== GC-MS metabolite profile of human blood plasma from control participants in a Spanish prospective cohort ==

Fasting plasma was collected at enrolment from healthy adult volunteers in the Spanish arm of a large European prospective nutrition and cancer cohort. These participants were followed for about 15 years and did not develop Parkinson's disease, so they served as controls for people who later did. Metabolites were extracted with cold acetonitrile, then methoximated and silylated so that small polar compounds such as amino acids, organic acids, sugars and fatty acids become volatile enough for gas chromatography–mass spectrometry.

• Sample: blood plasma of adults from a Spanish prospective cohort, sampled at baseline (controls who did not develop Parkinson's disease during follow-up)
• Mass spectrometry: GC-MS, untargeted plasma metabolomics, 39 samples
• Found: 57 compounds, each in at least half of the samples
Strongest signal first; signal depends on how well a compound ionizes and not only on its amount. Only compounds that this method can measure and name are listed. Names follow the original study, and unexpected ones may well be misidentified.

Rank,Compound
1,Urea
2,Lactic acid
3,Phosphoric acid
4,Valine
5,Leucine
6,Alanine
7,Malonic acid
8,Proline
9,Cholesterol
10,Glycerol
11,Uric acid
12,Tyrosine
13,Palmitic acid
14,Tryptophan
15,Lactamide
16,Glycine
17,Glutamic acid
18,Pyruvic acid
19,Oleic acid
20,Ornithine
21,2-Hydroxybutyric acid
22,Threonine
23,Serine
24,Isoleucine
25,Stearic acid
26,Creatinine
27,Beta-alanine
28,N-Methylalanine
29,Glutamine
30,2-Aminobutyric acid
31,Linoleic acid
32,alpha-Tocopherol
33,3-Hydroxybutyric acid
34,Phenylalanine
35,Histidine
36,Fructose
37,myo-Inositol
38,2-Hydroxy-3-methylbutyric acid
39,3-Methyl-2-oxobutanoic acid
40,Acetoacetic acid
41,Itaconic acid
42,Hydroxyproline
43,2-Ketoisocaproic acid
44,Methionine
45,Arachidonic acid
46,Citramalic acid
47,Hypoxanthine
48,p-Cresol
49,GABA
50,Threitol
51,Lysine
52,FA 9:0
53,MG 16:0
54,trans-Aconitic acid
55,Palmitoleic acid
56,Asparagine
57,Succinic acid